**ZMO0445 (SGNH hydrolase-type esterase domain-containing protein) in Zymomonas mobilis**

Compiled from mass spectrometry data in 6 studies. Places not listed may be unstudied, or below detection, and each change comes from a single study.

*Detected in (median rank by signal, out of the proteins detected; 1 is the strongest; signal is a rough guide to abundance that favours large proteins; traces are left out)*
cultured cells; rank 950 of 1600 (5 studies, 900 to 1000)

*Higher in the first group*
cell pellets of Zymomonas mobilis ZM4 expressing Caulobacter crescentus glycosyl hydrolase GH3; cellobiose-adapted growth vs glucose growth: 4.1x (n=3)

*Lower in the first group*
cell pellets of Zymomonas mobilis ZM4 expressing Caulobacter crescentus glycosyl hydrolase GH3; sucrose-adapted growth vs glucose growth: 1.5x (n=3)
extracellular fraction (culture supernatant) of Zymomonas mobilis ZM4 expressing Caulobacter crescentus glycosyl hydrolase GH3; sucrose-adapted growth vs glucose growth: 3.1x (n=3)